# Prostaglandin E1

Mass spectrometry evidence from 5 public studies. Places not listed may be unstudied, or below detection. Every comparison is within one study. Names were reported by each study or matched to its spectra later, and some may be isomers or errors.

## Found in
* blood plasma (Homo sapiens)  2 studies
* intestinal lumen (Homo sapiens)  1 study
* stool (Homo sapiens)  1 study
* lung (Mus musculus)  1 study
* liver (Mus musculus)  1 study